trxA3 (Putative thioredoxin) in Rhizobium favelukesii

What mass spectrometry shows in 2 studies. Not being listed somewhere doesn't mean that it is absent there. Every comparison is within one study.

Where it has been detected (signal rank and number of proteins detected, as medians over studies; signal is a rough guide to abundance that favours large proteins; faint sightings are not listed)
- cultured cells — #210 of 3300 (1 study)

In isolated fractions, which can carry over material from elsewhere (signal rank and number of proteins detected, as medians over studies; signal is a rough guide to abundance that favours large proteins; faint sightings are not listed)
- cultured cells, culture medium — #300 of 1000 (1 study)
- cultured cells, cytosol — #440 of 1800 (1 study)